## Medium-chain-supplemented ketogenic diet and plasma lipids in mice with WM3000 melanoma xenografts

This compares plasma from WM3000 human melanoma xenograft-bearing mice fed a control diet with plasma from mice fed a ketogenic diet of long-chain fats plus C8 and C10 medium-chain triglycerides. Medium-chain fatty acids are absorbed rapidly and are strongly ketogenic. Lipids were measured with a targeted kit in which triglyceride names give one fatty acid and the sum of the other two.

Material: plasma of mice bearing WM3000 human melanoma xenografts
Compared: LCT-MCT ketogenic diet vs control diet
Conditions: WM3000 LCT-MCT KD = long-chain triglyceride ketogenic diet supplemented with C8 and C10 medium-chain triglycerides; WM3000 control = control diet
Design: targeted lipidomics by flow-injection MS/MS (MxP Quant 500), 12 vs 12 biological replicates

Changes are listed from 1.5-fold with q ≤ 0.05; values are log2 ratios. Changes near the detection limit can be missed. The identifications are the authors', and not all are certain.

Of 364 compounds compared, 209 were higher and 15 lower in “WM3000 LCT-MCT KD” than in “WM3000 control”.

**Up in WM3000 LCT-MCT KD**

| Metabolite | Log2 ratio | Consistent replicates |
| --- | --- | --- |
| TG 18:1_26:0 | +8.4 | 12/12 |
| TG 18:1_28:1 | +7.7 | 12/12 |
| TG 16:0_28:1 | +7.6 | 12/12 |
| TG 18:2_28:0 | +5.9 | 12/12 |
| TG 18:0_32:0 | +4.4 | 12/12 |
| TG 18:0_30:1 | +4.4 | 12/12 |
| TG 18:0_30:0 | +4.2 | 12/12 |
| TG 16:1_28:0 | +3.7 | 12/12 |
| TG 14:0_34:0 | +3.5 | 12/12 |
| TG 18:0_32:2 | +3.5 | 12/12 |
| TG 18:2_30:0 | +3.4 | 12/12 |
| TG 18:3_30:0 | +3.3 | 12/12 |
| TG 18:3_32:0 | +3.3 | 12/12 |
| TG 18:0_32:1 | +3.3 | 12/12 |
| TG 18:3_34:0 | +3.1 | 12/12 |
| TG 18:2_30:1 | +3.1 | 12/12 |
| TG 18:1_30:2 | +3.1 | 12/12 |
| TG 16:0_30:2 | +3.0 | 12/12 |
| TG 16:0_32:0 | +3.0 | 12/12 |
| TG 18:2_38:6 | +2.9 | 12/12 |
| TG 22:6_32:0 | +2.8 | 12/12 |
| TG 18:0_34:2 | +2.8 | 12/12 |
| TG 22:6_34:3 | +2.8 | 12/12 |
| TG 18:3_36:1 | +2.8 | 12/12 |
| TG 20:4_30:0 | +2.8 | 12/12 |
| TG 14:0_36:1 | +2.7 | 12/12 |
| TG 18:2_36:0 | +2.7 | 12/12 |
| TG 22:6_34:2 | +2.7 | 12/12 |
| TG 17:1_36:4 | +2.7 | 12/12 |
| TG 20:4_36:4 | +2.7 | 12/12 |
| TG 20:5_36:3 | +2.6 | 12/12 |
| TG 18:0_34:3 | +2.6 | 12/12 |
| TG 20:4_36:3 | +2.6 | 12/12 |
| TG 18:1_30:0 | +2.6 | 12/12 |
| TG 14:0_36:4 | +2.6 | 12/12 |
| TG 16:0_34:0 | +2.6 | 12/12 |
| TG 17:1_38:6 | +2.6 | 12/12 |
| TG 20:5_34:2 | +2.5 | 12/12 |
| TG 18:1_30:1 | +2.5 | 12/12 |
| TG 18:3_36:3 | +2.5 | 12/12 |
| TG 16:0_36:5 | +2.5 | 12/12 |
| TG 18:0_36:3 | +2.5 | 12/12 |
| TG 20:4_32:0 | +2.5 | 12/12 |
| TG 16:0_32:3 | +2.5 | 12/12 |
| TG 18:1_32:3 | +2.4 | 12/12 |
| TG 20:4_34:0 | +2.4 | 12/12 |
| TG 18:2_32:0 | +2.4 | 12/12 |
| TG 16:0_38:6 | +2.4 | 12/12 |
| TG 20:5_34:0 | +2.4 | 12/12 |
| TG 16:0_40:8 | +2.3 | 12/12 |
| TG 17:1_36:5 | +2.3 | 12/12 |
| TG 18:2_38:5 | +2.3 | 12/12 |
| TG 18:2_34:0 | +2.3 | 12/12 |
| TG 20:5_34:1 | +2.3 | 12/12 |
| TG 18:2_33:0 | +2.3 | 12/12 |
| TG 14:0_34:1 | +2.3 | 12/12 |
| TG 18:3_32:1 | +2.3 | 12/12 |
| TG 18:0_36:4 | +2.2 | 12/12 |
| TG 18:3_34:2 | +2.2 | 12/12 |
| TG 14:0_36:3 | +2.2 | 12/12 |
| TG 18:2_34:4 | +2.2 | 12/12 |
| TG 20:5_36:2 | +2.2 | 12/12 |
| TG 22:6_34:1 | +2.2 | 12/12 |
| TG 20:0_32:4 | +2.1 | 12/12 |
| TG 20:4_36:5 | +2.1 | 12/12 |
| TG 14:0_34:2 | +2.1 | 12/12 |
| TG 18:1_31:0 | +2.1 | 12/12 |
| TG 16:0_36:6 | +2.1 | 12/12 |
| TG 18:0_36:2 | +2.1 | 12/12 |
| TG 18:2_36:1 | +2.0 | 12/12 |
| TG 20:4_34:3 | +2.0 | 12/12 |
| TG 18:2_34:3 | +2.0 | 12/12 |
| TG 18:0_36:5 | +2.0 | 12/12 |
| TG 20:4_32:2 | +2.0 | 12/12 |
| TG 18:2_32:2 | +2.0 | 12/12 |
| TG 16:0_40:7 | +2.0 | 12/12 |
| TG 20:4_34:2 | +2.0 | 12/12 |
| TG 16:0_36:4 | +2.0 | 12/12 |
| TG 22:4_32:0 | +2.0 | 12/12 |
| TG 14:0_35:1 | +1.9 | 12/12 |
| TG 18:2_36:5 | +1.9 | 12/12 |
| TG 18:1_36:6 | +1.9 | 12/12 |
| TG 14:0_32:2 | +1.9 | 12/12 |
| TG 18:3_34:3 | +1.9 | 12/12 |
| TG 22:6_32:1 | +1.9 | 12/12 |
| TG 18:1_36:0 | +1.9 | 12/12 |
| TG 18:2_35:3 | +1.9 | 12/12 |
| SM 18:1;O2/18:0 | +1.9 | 12/12 |
| TG 18:3_34:1 | +1.8 | 12/12 |
| TG 17:1_34:3 | +1.8 | 12/12 |
| TG 18:2_38:4 | +1.8 | 12/12 |
| TG 18:2_36:3 | +1.8 | 12/12 |
| TG 18:1_36:5 | +1.8 | 12/12 |
| TG 18:1_33:0 | +1.8 | 12/12 |
| TG 16:0_32:1 | +1.7 | 12/12 |
| TG 18:0_38:6 | +1.7 | 12/12 |
| TG 16:0_33:1 | +1.7 | 12/12 |
| TG 18:3_36:2 | +1.7 | 12/12 |
| TG 20:2_32:0 | +1.7 | 12/12 |
| TG 16:0_40:6 | +1.7 | 12/12 |
| TG 18:1_32:0 | +1.7 | 12/12 |
| TG 20:4_36:2 | +1.6 | 12/12 |
| SM 18:1;O2/16:1;O | +1.6 | 12/12 |
| TG 16:0_34:4 | +1.6 | 12/12 |
| TG 18:2_33:2 | +1.6 | 12/12 |
| TG 17:2_34:3 | +1.6 | 12/12 |
| TG 18:2_35:1 | +1.6 | 12/12 |
| TG 18:1_36:4 | +1.6 | 12/12 |
| TG 20:4_34:1 | +1.6 | 12/12 |
| TG 18:2_34:2 | +1.5 | 12/12 |
| TG 22:4_34:2 | +1.5 | 12/12 |
| TG 16:1_36:5 | +1.5 | 12/12 |
| TG 16:0_38:5 | +1.5 | 12/12 |
| TG 18:3_38:5 | +1.5 | 12/12 |
| TG 20:3_36:5 | +1.5 | 12/12 |
| PC 24:0 | +1.5 | 12/12 |
| TG 18:1_38:6 | +1.5 | 12/12 |
| PC 34:2 | +1.5 | 12/12 |
| TG 17:1_38:5 | +1.5 | 12/12 |
| TG 16:0_35:1 | +1.5 | 12/12 |
| TG 16:0_32:2 | +1.5 | 12/12 |
| TG 20:1_32:0 | +1.4 | 12/12 |
| TG 17:0_34:2 | +1.4 | 12/12 |
| TG 14:0_38:5 | +1.4 | 12/12 |
| TG 18:2_32:1 | +1.4 | 12/12 |
| TG 16:1_32:0 | +1.4 | 12/12 |
| TG 18:2_36:4 | +1.4 | 12/12 |
| TG 16:0_38:7 | +1.4 | 12/12 |
| SM 18:1;O2/14:1;O | +1.4 | 12/12 |
| TG 18:2_33:1 | +1.4 | 12/12 |
| TG 18:1_33:3 | +1.4 | 12/12 |
| TG 20:4_32:1 | +1.4 | 12/12 |
| TG 20:1_26:1 | +1.4 | 12/12 |
| TG 14:0_35:2 | +1.3 | 12/12 |
| TG 17:0_36:3 | +1.3 | 12/12 |
| TG 14:0_36:2 | +1.3 | 12/12 |
| CE 18:2 | +1.3 | 12/12 |
| PC O-34:3 | +1.3 | 12/12 |
| TG 18:1_34:4 | +1.3 | 12/12 |
| PC O-34:2 | +1.3 | 12/12 |
| TG 17:0_36:4 | +1.3 | 12/12 |
| TG 18:1_38:5 | +1.3 | 12/12 |
| TG 18:2_35:2 | +1.3 | 12/12 |
| TG 16:0_38:1 | +1.3 | 12/12 |
| TG 20:0_34:1 | +1.3 | 12/12 |
| TG 17:0_34:3 | +1.3 | 12/12 |
| TG 22:5_34:2 | +1.2 | 12/12 |
| TG 20:1_34:0 | +1.2 | 12/12 |
| TG 22:5_32:0 | +1.2 | 12/12 |
| TG 17:0_32:1 | +1.2 | 12/12 |
| SM 18:1;O2/18:1 | +1.2 | 12/12 |
| TG 16:0_33:2 | +1.2 | 12/12 |
| TG 16:1_36:4 | +1.1 | 12/12 |
| LPC 18:2 | +1.1 | 12/12 |
| PC 28:1 | +1.1 | 12/12 |
| LPC 26:1 | +1.1 | 12/12 |
| PC O-32:2 | +1.1 | 12/12 |
| TG 16:0_34:1 | +1.1 | 12/12 |
| PC 30:0 | +1.1 | 12/12 |
| LPC 28:1 | +1.1 | 12/12 |
| TG 18:1_32:2 | +1.1 | 10/12 |
| TG 17:2_36:3 | +1.1 | 12/12 |
| TG 20:0_32:3 | +1.1 | 12/12 |
| TG 20:3_32:0 | +1.1 | 12/12 |
| TG 17:1_36:3 | +1.1 | 12/12 |
| TG 18:2_36:2 | +1.0 | 12/12 |
| TG 14:0_38:4 | +1.0 | 12/12 |
| SM 18:1;O2/26:0 | +1.0 | 12/12 |
| TG 16:1_34:0 | +1.0 | 11/12 |
| PC 36:2 | +1.0 | 12/12 |
| DG 18:1_18:2 | +1.0 | 12/12 |
| SM 18:1;O2/16:0 | +1.0 | 12/12 |
| LPC 26:0 | +1.0 | 12/12 |
| TG 20:1_30:1 | +1.0 | 12/12 |
| PC O-36:2 | +1.0 | 12/12 |
| TG 18:2_34:1 | +1.0 | 12/12 |
| TG 17:0_34:1 | +0.9 | 12/12 |
| TG 16:0_35:3 | +0.9 | 11/12 |
| PC O-36:5 | +0.9 | 12/12 |
| TG 18:1_36:1 | +0.9 | 12/12 |
| TG 18:3_36:4 | +0.8 | 12/12 |
| TG 18:1_36:3 | +0.8 | 11/12 |
| LPC 28:0 | +0.8 | 12/12 |
| TG 18:1_38:7 | +0.8 | 12/12 |
| PC O-30:2 | +0.8 | 12/12 |
| PC 38:0 | +0.8 | 12/12 |
| PC 42:1 | +0.8 | 12/12 |
| PC 42:0 | +0.8 | 12/12 |
| TG 18:0_38:7 | +0.8 | 12/12 |
| TG 22:5_34:3 | +0.8 | 12/12 |
| SM 18:1;O2/16:1 | +0.8 | 12/12 |
| PC O-42:4 | +0.8 | 12/12 |
| SM 18:1;O2/22:1;O | +0.8 | 12/12 |
| PC 42:2 | +0.7 | 12/12 |
| SM 18:1;O2/24:1;O | +0.7 | 12/12 |
| TG 16:0_36:3 | +0.7 | 12/12 |
| HexCer 18:1;O2/18:1 | +0.7 | 12/12 |
| PC 32:3 | +0.7 | 12/12 |
| PC O-38:6 | +0.7 | 12/12 |
| SM 18:1;O2/26:1 | +0.7 | 12/12 |
| PC O-36:0 | +0.7 | 12/12 |
| PC O-38:2 | +0.7 | 12/12 |
| TG 18:3_38:6 | +0.7 | 11/12 |
| TG 20:1_32:2 | +0.6 | 11/12 |
| PC O-40:2 | +0.6 | 12/12 |
| Cer 18:0;O2/22:0 | +0.6 | 12/12 |
| TG 20:3_34:0 | +0.6 | 12/12 |
| TG 17:2_38:6 | +0.6 | 11/12 |
| LPC 24:0 | +0.6 | 12/12 |

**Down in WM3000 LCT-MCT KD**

| Name | Log2 ratio | Consistent replicates |
| --- | --- | --- |
| LPC 16:1 | -1.2 | 12/12 |
| Cer 18:1;O2/24:1 | -1.2 | 12/12 |
| HexCer 18:1;O2/24:1 | -1.2 | 12/12 |
| TG 16:1_36:2 | -1.1 | 12/12 |
| PC O-42:2 | -1.1 | 12/12 |
| PC 40:5 | -1.0 | 12/12 |
| Hex2Cer 18:1;O2/24:1 | -1.0 | 12/12 |
| CE 16:1 | -0.9 | 12/12 |
| Cer 18:2;O2/24:1 | -0.9 | 12/12 |
| CE 22:5 | -0.8 | 12/12 |
| PC 38:5 | -0.7 | 12/12 |
| LPC 20:3 | -0.6 | 12/12 |
| HexCer 18:1;O2/23:0 | -0.6 | 12/12 |
| HexCer 18:1;O2/16:0 | -0.6 | 12/12 |
| DG 18:1_18:1 | -0.6 | 12/12 |

Triglycerides whose other two chains total only 26–28 carbons rise by far the most, with TG 18:1_26:0 up several hundredfold, which fits incorporation of dietary C8 and C10 fatty acids. Palmitoleate-containing LPC 16:1 and CE 16:1 fall, as do 24:1 ceramides and glycosylceramides.